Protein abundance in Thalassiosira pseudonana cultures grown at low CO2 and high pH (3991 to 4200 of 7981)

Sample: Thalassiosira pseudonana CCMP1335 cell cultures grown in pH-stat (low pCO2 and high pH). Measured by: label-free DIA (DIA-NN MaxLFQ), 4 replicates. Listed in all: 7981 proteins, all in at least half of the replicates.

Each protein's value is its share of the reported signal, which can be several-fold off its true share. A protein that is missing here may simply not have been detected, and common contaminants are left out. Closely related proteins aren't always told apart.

{"rank": 3991, "gene": "THAPSDRAFT_1302", "name": "Phosphoglycerate mutase", "amount (ppm)": 13}
{"rank": 3992, "gene": "MYO5", "name": "Myosin heavy chain-like protein", "amount (ppm)": 13}
{"rank": 3993, "gene": "ycf35", "name": "Uncharacterized protein ycf35", "amount (ppm)": 13}
{"rank": 3994, "gene": "THAPSDRAFT_263817", "name": "Bromo domain-containing protein", "amount (ppm)": 12}
{"rank": 3995, "gene": "THAPSDRAFT_10378", "name": "Glucosamine/galactosamine-6-phosphate isomerase domain-containing protein", "amount (ppm)": 12}
{"rank": 3996, "gene": "THAPS_6658", "name": "DUF1275 domain-containing protein", "amount (ppm)": 12}
{"rank": 3997, "gene": "THAPSDRAFT_bd634", "name": "Uncharacterized protein", "amount (ppm)": 12}
{"rank": 3998, "gene": "THAPSDRAFT_15336", "name": "DUS-like FMN-binding domain-containing protein", "amount (ppm)": 12}
{"rank": 3999, "gene": "THAPSDRAFT_262521", "name": "WD40-repeat protein", "amount (ppm)": 12}
{"rank": 4000, "gene": "THAPSDRAFT_4535", "name": "Sec20 C-terminal domain-containing protein", "amount (ppm)": 12}
{"rank": 4001, "gene": "THAPSDRAFT_21685", "name": "Aminotransferase class V domain-containing protein", "amount (ppm)": 12}
{"rank": 4002, "gene": "THAPSDRAFT_24171", "name": "Coatomer gamma subunit appendage Ig-like subdomain domain-containing protein", "amount (ppm)": 12}
{"rank": 4003, "gene": "THAPSDRAFT_261112", "name": "Nudix hydrolase domain-containing protein", "amount (ppm)": 12}
{"rank": 4004, "gene": "THAPSDRAFT_23230", "name": "Uncharacterized protein", "amount (ppm)": 12}
{"rank": 4005, "gene": "THAPSDRAFT_36837", "name": "ABC transporter multi-drug efflux transporter-like protein", "amount (ppm)": 12}
{"rank": 4006, "gene": "THAPSDRAFT_8706", "name": "GP-PDE domain-containing protein", "amount (ppm)": 12}
{"rank": 4007, "gene": "THAPSDRAFT_22961", "name": "Uncharacterized protein", "amount (ppm)": 12}
{"rank": 4008, "gene": "THAPSDRAFT_5514", "name": "NAD(P)-binding protein", "amount (ppm)": 12}
{"rank": 4009, "gene": "THAPSDRAFT_22302", "name": "ubiquitinyl hydrolase 1", "amount (ppm)": 12}
{"rank": 4010, "gene": "THAPSDRAFT_25247", "name": "Nudix hydrolase domain-containing protein", "amount (ppm)": 12}
{"rank": 4011, "gene": "THAPSDRAFT_41246", "name": "Uncharacterized protein", "amount (ppm)": 12}
{"rank": 4012, "gene": "THAPSDRAFT_262792", "name": "Uncharacterized protein", "amount (ppm)": 12}
{"rank": 4013, "gene": "THAPSDRAFT_21875", "name": "CW-type domain-containing protein", "amount (ppm)": 12}
{"rank": 4014, "gene": "THAPSDRAFT_270367", "name": "Ubiquinol oxidase (non-electrogenic)", "amount (ppm)": 12}
{"rank": 4015, "gene": "THAPSDRAFT_11713", "name": "t-SNARE coiled-coil homology domain-containing protein", "amount (ppm)": 12}
{"rank": 4016, "gene": "THAPSDRAFT_32295", "name": "16S/18S rRNA aminocarboxypropyltransferase Tsr3 C-terminal domain-containing protein", "amount (ppm)": 12}
{"rank": 4017, "gene": "THAPS_25365", "name": "Methyltransferase domain-containing protein", "amount (ppm)": 12}
{"rank": 4018, "gene": "THAPS_23444", "name": "Elongator complex protein 5", "amount (ppm)": 12}
{"rank": 4019, "gene": "THAPSDRAFT_270121", "name": "CRAL-TRIO domain-containing protein", "amount (ppm)": 12}
{"rank": 4020, "gene": "FGS1", "name": "Folylpolyglutamate synthase", "amount (ppm)": 12}
{"rank": 4021, "gene": "THAPSDRAFT_34635", "name": "Magnesium-dependent phosphatase-1", "amount (ppm)": 12}
{"rank": 4022, "gene": "THAPSDRAFT_2488", "name": "DUF1995 domain-containing protein", "amount (ppm)": 12}
{"rank": 4023, "gene": "THAPSDRAFT_42821", "name": "Uncharacterized protein", "amount (ppm)": 12}
{"rank": 4024, "gene": "THAPSDRAFT_262619", "name": "Spindle pole body component", "amount (ppm)": 12}
{"rank": 4025, "gene": "THAPSDRAFT_8140", "name": "Uncharacterized protein", "amount (ppm)": 12}
{"rank": 4026, "gene": "THAPSDRAFT_36434", "name": "U3 small nucleolar RNA-associated protein 25", "amount (ppm)": 12}
{"rank": 4027, "gene": "THAPSDRAFT_5874", "name": "Protein kinase domain-containing protein", "amount (ppm)": 12}
{"rank": 4028, "gene": "THAPSDRAFT_21799", "name": "Uncharacterized protein", "amount (ppm)": 12}
{"rank": 4029, "gene": "THAPS_23457", "name": "J domain-containing protein", "amount (ppm)": 12}
{"rank": 4030, "gene": "THAPSDRAFT_1122", "name": "Uncharacterized protein", "amount (ppm)": 12}
{"rank": 4031, "gene": "THAPSDRAFT_7695", "name": "CHAT domain-containing protein", "amount (ppm)": 12}
{"rank": 4032, "gene": "THAPSDRAFT_33348", "name": "Imidazoleglycerol-phosphate dehydratase", "amount (ppm)": 12}
{"rank": 4033, "gene": "THAPSDRAFT_11516", "name": "Uncharacterized protein", "amount (ppm)": 12}
{"rank": 4034, "gene": "THAPSDRAFT_16184", "name": "Mitochondrial carrier protein", "amount (ppm)": 12}
{"rank": 4035, "gene": "THAPSDRAFT_24409", "name": "Uncharacterized protein", "amount (ppm)": 12}
{"rank": 4036, "gene": "THAPS_6857", "name": "TLC domain-containing protein", "amount (ppm)": 12}
{"rank": 4037, "gene": "THAPSDRAFT_3054", "name": "CobW C-terminal domain-containing protein", "amount (ppm)": 12}
{"rank": 4038, "gene": "THAPSDRAFT_18076", "name": "Adenylate kinase", "amount (ppm)": 12}
{"rank": 4039, "gene": "THAPSDRAFT_6010", "name": "MHD domain-containing protein", "amount (ppm)": 12}
{"rank": 4040, "gene": "ACT2", "name": "Actin like protein", "amount (ppm)": 12}
{"rank": 4041, "gene": "THAPSDRAFT_10080", "name": "Uncharacterized protein", "amount (ppm)": 12}
{"rank": 4042, "gene": "THAPS_25367", "name": "J domain-containing protein", "amount (ppm)": 12}
{"rank": 4043, "gene": "THAPSDRAFT_30747", "name": "Phosphatidate cytidylyltransferase", "amount (ppm)": 12}
{"rank": 4044, "gene": "THAPSDRAFT_261072", "name": "Peroxisome biosynthesis protein", "amount (ppm)": 12}
{"rank": 4045, "gene": "THAPSDRAFT_1666", "name": "Uncharacterized protein", "amount (ppm)": 12}
{"rank": 4046, "gene": "THAPSDRAFT_21004", "name": "TFIIF beta subunit HTH domain-containing protein", "amount (ppm)": 12}
{"rank": 4047, "gene": "THAPS_6819", "name": "Phosphatidylserine decarboxylase", "amount (ppm)": 12}
{"rank": 4048, "gene": "THAPS_38187", "name": "Metacaspase-like protein", "amount (ppm)": 12}
{"rank": 4049, "gene": "THAPSDRAFT_24529", "name": "Uncharacterized protein", "amount (ppm)": 12}
{"rank": 4050, "gene": "THAPS_263111", "name": "Phosphomannomutase-like protein", "amount (ppm)": 12}
{"rank": 4051, "gene": "THAPSDRAFT_24796", "name": "Vps41 beta-propeller domain-containing protein", "amount (ppm)": 12}
{"rank": 4052, "gene": "THAPSDRAFT_263409", "name": "Salicylate biosynthesis isochorismate synthase-like protein", "amount (ppm)": 12}
{"rank": 4053, "gene": "THAPSDRAFT_22728", "name": "MBD domain-containing protein", "amount (ppm)": 12}
{"rank": 4054, "gene": "THAPS_6710", "name": "Uncharacterized protein", "amount (ppm)": 12}
{"rank": 4055, "gene": "THAPSDRAFT_13459", "name": "ATP-dependent Clp protease ATP-binding subunit ClpX", "amount (ppm)": 12}
{"rank": 4056, "gene": "ALD3", "name": "Aldehyde dehydrogenase", "amount (ppm)": 12}
{"rank": 4057, "gene": "THAPSDRAFT_32564", "name": "Kinesin motor domain-containing protein", "amount (ppm)": 12}
{"rank": 4058, "gene": "HDP1", "name": "4-hydroxyphenylpyruvate dioxygenase", "amount (ppm)": 12}
{"rank": 4059, "gene": "THAPSDRAFT_25261", "name": "Uncharacterized protein", "amount (ppm)": 12}
{"rank": 4060, "gene": "THAPSDRAFT_268144", "name": "OTU domain-containing protein", "amount (ppm)": 12}
{"rank": 4061, "gene": "THAPSDRAFT_7523", "name": "Methyltransferase type 11 domain-containing protein", "amount (ppm)": 12}
{"rank": 4062, "gene": "THAPS_25363", "name": "Uncharacterized protein", "amount (ppm)": 12}
{"rank": 4063, "gene": "THAPSDRAFT_4722", "name": "NIF system FeS cluster assembly NifU C-terminal domain-containing protein", "amount (ppm)": 12}
{"rank": 4064, "gene": "THAPSDRAFT_11747", "name": "Uncharacterized protein", "amount (ppm)": 12}
{"rank": 4065, "gene": "THAPSDRAFT_261293", "name": "Importin beta-3 subunit, ran-binding protein 5", "amount (ppm)": 12}
{"rank": 4066, "gene": "THAPSDRAFT_17144", "name": "Uncharacterized protein", "amount (ppm)": 12}
{"rank": 4067, "gene": "THAPSDRAFT_268092", "name": "Ornithine cyclodeaminase", "amount (ppm)": 12}
{"rank": 4068, "gene": "THAPSDRAFT_19099", "name": "Protein kinase domain-containing protein", "amount (ppm)": 12}
{"rank": 4069, "gene": "THAPSDRAFT_25473", "name": "tRNA/rRNA methyltransferase SpoU type domain-containing protein", "amount (ppm)": 12}
{"rank": 4070, "gene": "THAPSDRAFT_22683", "name": "Uncharacterized protein", "amount (ppm)": 12}
{"rank": 4071, "gene": "THAPSDRAFT_23029", "name": "Uncharacterized protein", "amount (ppm)": 12}
{"rank": 4072, "gene": "THAPSDRAFT_25803", "name": "Uncharacterized protein", "amount (ppm)": 12}
{"rank": 4073, "gene": "L7Ae", "name": "L7Ae, ribosomal protein 7Ae 60S large ribosomal subunit", "amount (ppm)": 12}
{"rank": 4074, "gene": "THAPSDRAFT_24544", "name": "EF-hand domain-containing protein", "amount (ppm)": 12}
{"rank": 4075, "gene": "CDA1", "name": "Chitooligosaccharide deacetylase", "amount (ppm)": 12}
{"rank": 4076, "gene": "THAPS_23415", "name": "Pentacotripeptide-repeat region of PRORP domain-containing protein", "amount (ppm)": 12}
{"rank": 4077, "gene": "THAPSDRAFT_4006", "name": "Sugar phosphate transporter domain-containing protein", "amount (ppm)": 12}
{"rank": 4078, "gene": "THAPSDRAFT_25462", "name": "Ubiquinol oxidase (non-electrogenic)", "amount (ppm)": 12}
{"rank": 4079, "gene": "THAPSDRAFT_22841", "name": "Uncharacterized protein", "amount (ppm)": 12}
{"rank": 4080, "gene": "THAPSDRAFT_11697", "name": "Uncharacterized protein", "amount (ppm)": 12}
{"rank": 4081, "gene": "THAPSDRAFT_33851", "name": "RBR-type E3 ubiquitin transferase", "amount (ppm)": 12}
{"rank": 4082, "gene": "THAPS_6949", "name": "PDZ domain-containing protein", "amount (ppm)": 12}
{"rank": 4083, "gene": "THAPSDRAFT_2505", "name": "Peptidase C14 caspase domain-containing protein", "amount (ppm)": 12}
{"rank": 4084, "gene": "THAPSDRAFT_263653", "name": "Cation transporting ATPase", "amount (ppm)": 12}
{"rank": 4085, "gene": "THAPSDRAFT_bd790", "name": "ABC transporter", "amount (ppm)": 12}
{"rank": 4086, "gene": "THAPSDRAFT_1850", "name": "Protein kinase domain-containing protein", "amount (ppm)": 12}
{"rank": 4087, "gene": "THAPS_7280", "name": "Uncharacterized protein", "amount (ppm)": 12}
{"rank": 4088, "gene": "THAPSDRAFT_24852", "name": "RanBP2-type domain-containing protein", "amount (ppm)": 12}
{"rank": 4089, "gene": "THAPSDRAFT_17312", "name": "Uncharacterized protein", "amount (ppm)": 12}
{"rank": 4090, "gene": "THAPSDRAFT_26874", "name": "Uncharacterized protein", "amount (ppm)": 12}
{"rank": 4091, "gene": "THAPSDRAFT_11906", "name": "Aldehyde dehydrogenase domain-containing protein", "amount (ppm)": 12}
{"rank": 4092, "gene": "THAPSDRAFT_20232", "name": "DNA2/NAM7 helicase-like C-terminal domain-containing protein", "amount (ppm)": 12}
{"rank": 4093, "gene": "THAPSDRAFT_269683", "name": "HSP70 domain-containing protein", "amount (ppm)": 12}
{"rank": 4094, "gene": "THAPSDRAFT_17845", "name": "RING-type domain-containing protein", "amount (ppm)": 12}
{"rank": 4095, "gene": "THAPSDRAFT_20688", "name": "HMG box domain-containing protein", "amount (ppm)": 12}
{"rank": 4096, "gene": "THAPSDRAFT_25465", "name": "Glutathione transferase", "amount (ppm)": 12}
{"rank": 4097, "gene": "THAPSDRAFT_11838", "name": "VWFA domain-containing protein", "amount (ppm)": 12}
{"rank": 4098, "gene": "THAPSDRAFT_31783", "name": "ETFB lysine methyltransferase", "amount (ppm)": 12}
{"rank": 4099, "gene": "THAPSDRAFT_21172", "name": "WW domain-containing protein", "amount (ppm)": 12}
{"rank": 4100, "gene": "THAPS_7079", "name": "Ankyrin repeat protein", "amount (ppm)": 12}
{"rank": 4101, "gene": "THAPSDRAFT_21855", "name": "PH domain-containing protein", "amount (ppm)": 12}
{"rank": 4102, "gene": "THAPSDRAFT_262527", "name": "Pi 4-kinase", "amount (ppm)": 12}
{"rank": 4103, "gene": "THAPSDRAFT_268238", "name": "tRNA uridine 5-carboxymethylaminomethyl modification enzyme C-terminal subdomain domain-containing protein", "amount (ppm)": 12}
{"rank": 4104, "gene": "PCC1", "name": "Propionyl-CoA carboxylase beta chain, mitochondrial", "amount (ppm)": 12}
{"rank": 4105, "gene": "THAPSDRAFT_3310", "name": "Uncharacterized protein", "amount (ppm)": 12}
{"rank": 4106, "gene": "THAPSDRAFT_31007", "name": "DSBA-like thioredoxin domain-containing protein", "amount (ppm)": 12}
{"rank": 4107, "gene": "THAPSDRAFT_3397", "name": "Electron transfer flavoprotein-ubiquinone oxidoreductase", "amount (ppm)": 12}
{"rank": 4108, "gene": "THAPSDRAFT_4296", "name": "Uncharacterized protein", "amount (ppm)": 12}
{"rank": 4109, "gene": "THAPSDRAFT_20686", "name": "RanBD1 domain-containing protein", "amount (ppm)": 12}
{"rank": 4110, "gene": "THAPSDRAFT_22112", "name": "Vacuolar protein sorting-associated protein 54 C-terminal domain-containing protein", "amount (ppm)": 12}
{"rank": 4111, "gene": "THAPSDRAFT_25886", "name": "Uncharacterized protein", "amount (ppm)": 12}
{"rank": 4112, "gene": "THAPSDRAFT_20807", "name": "Uncharacterized protein", "amount (ppm)": 12}
{"rank": 4113, "gene": "THAPSDRAFT_24592", "name": "Uncharacterized protein", "amount (ppm)": 12}
{"rank": 4114, "gene": "THAPSDRAFT_261657", "name": "Heavy-metal transporter", "amount (ppm)": 12}
{"rank": 4115, "gene": "THAPSDRAFT_37139", "name": "Uncharacterized protein", "amount (ppm)": 12}
{"rank": 4116, "gene": "THAPSDRAFT_3450", "name": "N-acetyltransferase domain-containing protein", "amount (ppm)": 12}
{"rank": 4117, "gene": "THAPS_7021", "name": "Uncharacterized protein", "amount (ppm)": 12}
{"rank": 4118, "gene": "THAPS_803", "name": "Synaptobrevin", "amount (ppm)": 12}
{"rank": 4119, "gene": "THAPS_7202", "name": "Uncharacterized protein", "amount (ppm)": 12}
{"rank": 4120, "gene": "THAPSDRAFT_20753", "name": "Sulfhydryl oxidase", "amount (ppm)": 12}
{"rank": 4121, "gene": "THAPSDRAFT_261908", "name": "aminodeoxychorismate synthase", "amount (ppm)": 12}
{"rank": 4122, "gene": "THAPSDRAFT_21739", "name": "Uncharacterized protein", "amount (ppm)": 12}
{"rank": 4123, "gene": "THAPS_10823", "name": "Desulfoferrodoxin ferrous iron-binding domain-containing protein", "amount (ppm)": 12}
{"rank": 4124, "gene": "THAPS_23371", "name": "adenosine deaminase", "amount (ppm)": 12}
{"rank": 4125, "gene": "THAPS_25420", "name": "Uncharacterized protein", "amount (ppm)": 12}
{"rank": 4126, "gene": "THAPSDRAFT_38788", "name": "FYVE-type domain-containing protein", "amount (ppm)": 12}
{"rank": 4127, "gene": "THAPSDRAFT_4302", "name": "Uncharacterized protein", "amount (ppm)": 12}
{"rank": 4128, "gene": "THAPSDRAFT_20643", "name": "Uncharacterized protein", "amount (ppm)": 12}
{"rank": 4129, "gene": "THAPSDRAFT_5630", "name": "Uncharacterized protein", "amount (ppm)": 12}
{"rank": 4130, "gene": "THAPSDRAFT_10053", "name": "Uncharacterized protein", "amount (ppm)": 12}
{"rank": 4131, "gene": "THAPSDRAFT_24275", "name": "Fe2OG dioxygenase domain-containing protein", "amount (ppm)": 12}
{"rank": 4132, "gene": "THAPSDRAFT_263381", "name": "beta-galactosidase", "amount (ppm)": 12}
{"rank": 4133, "gene": "THAPSDRAFT_23679", "name": "Diphthamide biosynthesis protein 2", "amount (ppm)": 12}
{"rank": 4134, "gene": "THAPS_35740", "name": "Uncharacterized protein", "amount (ppm)": 12}
{"rank": 4135, "gene": "THAPS_38149", "name": "Acetyl CoA transporter", "amount (ppm)": 12}
{"rank": 4136, "gene": "THAPSDRAFT_2922", "name": "Uncharacterized protein", "amount (ppm)": 12}
{"rank": 4137, "gene": "THAPSDRAFT_42965", "name": "D-lactate dehydrogenase (cytochrome)", "amount (ppm)": 12}
{"rank": 4138, "gene": "THAPSDRAFT_11061", "name": "HMG box domain-containing protein", "amount (ppm)": 12}
{"rank": 4139, "gene": "THAPSDRAFT_21168", "name": "Lon N-terminal domain-containing protein", "amount (ppm)": 12}
{"rank": 4140, "gene": "THAPSDRAFT_22998", "name": "Uncharacterized protein", "amount (ppm)": 12}
{"rank": 4141, "gene": "THAPSDRAFT_25084", "name": "Bestrophin homolog", "amount (ppm)": 12}
{"rank": 4142, "gene": "MYB1", "name": "MYB DNA binding protein/ transcription factor-like protein", "amount (ppm)": 12}
{"rank": 4143, "gene": "THAPSDRAFT_5256", "name": "Inward rectifier potassium channel C-terminal domain-containing protein", "amount (ppm)": 12}
{"rank": 4144, "gene": "THAPSDRAFT_18378", "name": "BEACH domain-containing protein", "amount (ppm)": 11}
{"rank": 4145, "gene": "THAPSDRAFT_24381", "name": "Uncharacterized protein", "amount (ppm)": 11}
{"rank": 4146, "gene": "THAPSDRAFT_24683", "name": "Raptor N-terminal CASPase-like domain-containing protein", "amount (ppm)": 11}
{"rank": 4147, "gene": "THAPSDRAFT_3879", "name": "Sucrose phosphatase-like domain-containing protein", "amount (ppm)": 11}
{"rank": 4148, "gene": "THAPSDRAFT_25944", "name": "Cytochrome P450", "amount (ppm)": 11}
{"rank": 4149, "gene": "THAPSDRAFT_1526", "name": "CRAL-TRIO domain-containing protein", "amount (ppm)": 11}
{"rank": 4150, "gene": "THAPSDRAFT_263720", "name": "Rad21/Rec8-like protein N-terminal domain-containing protein", "amount (ppm)": 11}
{"rank": 4151, "gene": "THAPSDRAFT_23055", "name": "SAP domain-containing protein", "amount (ppm)": 11}
{"rank": 4152, "gene": "THAPSDRAFT_4192", "name": "Intimal thickness related receptor IRP domain-containing protein", "amount (ppm)": 11}
{"rank": 4153, "gene": "THAPSDRAFT_5872", "name": "Uncharacterized protein", "amount (ppm)": 11}
{"rank": 4154, "gene": "THAPSDRAFT_5099", "name": "Uncharacterized protein", "amount (ppm)": 11}
{"rank": 4155, "gene": "THAPSDRAFT_22688", "name": "Anaphase-promoting complex subunit 4", "amount (ppm)": 11}
{"rank": 4156, "gene": "THAPSDRAFT_4225", "name": "Uncharacterized protein", "amount (ppm)": 11}
{"rank": 4157, "gene": "THAPSDRAFT_3322", "name": "Uncharacterized protein", "amount (ppm)": 11}
{"rank": 4158, "gene": "THAPSDRAFT_25138", "name": "Methyltransferase domain-containing protein", "amount (ppm)": 11}
{"rank": 4159, "gene": "THAPSDRAFT_22591", "name": "Fungal lipase-like domain-containing protein", "amount (ppm)": 11}
{"rank": 4160, "gene": "THAPSDRAFT_4518", "name": "Uncharacterized protein", "amount (ppm)": 11}
{"rank": 4161, "gene": "THAPSDRAFT_21774", "name": "Uncharacterized protein", "amount (ppm)": 11}
{"rank": 4162, "gene": "THAPSDRAFT_268003", "name": "Uncharacterized protein", "amount (ppm)": 11}
{"rank": 4163, "gene": "THAPSDRAFT_261905", "name": "3-hydroxyisobutyryl-CoA hydrolase", "amount (ppm)": 11}
{"rank": 4164, "gene": "THAPSDRAFT_9388", "name": "Uncharacterized protein", "amount (ppm)": 11}
{"rank": 4165, "gene": "THAPSDRAFT_31160", "name": "Suppressor of actin mutations protein-like protein", "amount (ppm)": 11}
{"rank": 4166, "gene": "THAPSDRAFT_6068", "name": "K Homology domain-containing protein", "amount (ppm)": 11}
{"rank": 4167, "gene": "THAPSDRAFT_8004", "name": "Phytase-like domain-containing protein", "amount (ppm)": 11}
{"rank": 4168, "gene": "THAPSDRAFT_40010", "name": "Mitochondrial carrier protein", "amount (ppm)": 11}
{"rank": 4169, "gene": "THAPS_6922", "name": "Uncharacterized protein", "amount (ppm)": 11}
{"rank": 4170, "gene": "THAPSDRAFT_25312", "name": "Uncharacterized protein", "amount (ppm)": 11}
{"rank": 4171, "gene": "THAPSDRAFT_12035", "name": "Vesicle transport v-SNARE N-terminal domain-containing protein", "amount (ppm)": 11}
{"rank": 4172, "gene": "THAPSDRAFT_12076", "name": "Enhancer of polycomb-like protein", "amount (ppm)": 11}
{"rank": 4173, "gene": "THAPSDRAFT_7880", "name": "Uncharacterized protein", "amount (ppm)": 11}
{"rank": 4174, "gene": "THAPSDRAFT_23028", "name": "Kinesin-like protein", "amount (ppm)": 11}
{"rank": 4175, "gene": "THAPSDRAFT_20723", "name": "MYND-type domain-containing protein", "amount (ppm)": 11}
{"rank": 4176, "gene": "THAPSDRAFT_269018", "name": "DNA-directed RNA polymerase III subunit RPC3", "amount (ppm)": 11}
{"rank": 4177, "gene": "THAPSDRAFT_22778", "name": "Uncharacterized protein", "amount (ppm)": 11}
{"rank": 4178, "gene": "THAPSDRAFT_25262", "name": "Uncharacterized protein", "amount (ppm)": 11}
{"rank": 4179, "gene": "NIT2", "name": "Nitrilase", "amount (ppm)": 11}
{"rank": 4180, "gene": "THAPSDRAFT_262348", "name": "5'-3' exonuclease domain-containing protein", "amount (ppm)": 11}
{"rank": 4181, "gene": "THAPSDRAFT_24109", "name": "Helicase-associated domain-containing protein", "amount (ppm)": 11}
{"rank": 4182, "gene": "THAPSDRAFT_7641", "name": "Amidohydrolase-related domain-containing protein", "amount (ppm)": 11}
{"rank": 4183, "gene": "THAPSDRAFT_261525", "name": "Cytochrome P450", "amount (ppm)": 11}
{"rank": 4184, "gene": "THAPSDRAFT_24204", "name": "Glycoside hydrolase family 19 catalytic domain-containing protein", "amount (ppm)": 11}
{"rank": 4185, "gene": "THAPSDRAFT_37867", "name": "Acyltransferase", "amount (ppm)": 11}
{"rank": 4186, "gene": "THAPSDRAFT_22418", "name": "GPI inositol-deacylase", "amount (ppm)": 11}
{"rank": 4187, "gene": "THAPSDRAFT_268761", "name": "L domain-like protein", "amount (ppm)": 11}
{"rank": 4188, "gene": "THAPSDRAFT_9705", "name": "25S rRNA (uridine-N(3))-methyltransferase BMT5-like domain-containing protein", "amount (ppm)": 11}
{"rank": 4189, "gene": "THAPSDRAFT_33511", "name": "Alpha N-terminal protein methyltransferase 1", "amount (ppm)": 11}
{"rank": 4190, "gene": "THAPSDRAFT_bd898", "name": "Uncharacterized protein", "amount (ppm)": 11}
{"rank": 4191, "gene": "THAPSDRAFT_268896", "name": "Exonuclease domain-containing protein", "amount (ppm)": 11}
{"rank": 4192, "gene": "THAPSDRAFT_37705", "name": "DUF4110 domain-containing protein", "amount (ppm)": 11}
{"rank": 4193, "gene": "THAPSDRAFT_1835", "name": "Uncharacterized protein", "amount (ppm)": 11}
{"rank": 4194, "gene": "THAPSDRAFT_264863", "name": "Protein YIPF", "amount (ppm)": 11}
{"rank": 4195, "gene": "THAPSDRAFT_7406", "name": "Uncharacterized protein", "amount (ppm)": 11}
{"rank": 4196, "gene": "THAPSDRAFT_270301", "name": "Glucose-6-phosphate isomerase", "amount (ppm)": 11}
{"rank": 4197, "gene": "THAPSDRAFT_1551", "name": "Uncharacterized protein", "amount (ppm)": 11}
{"rank": 4198, "gene": "THAPSDRAFT_33680", "name": "3-hydroxy-3-methylglutaryl coenzyme A reductase", "amount (ppm)": 11}
{"rank": 4199, "gene": "THAPSDRAFT_2455", "name": "Tryptophan synthase beta chain-like PALP domain-containing protein", "amount (ppm)": 11}
{"rank": 4200, "gene": "THAPSDRAFT_25713", "name": "Uncharacterized protein", "amount (ppm)": 11}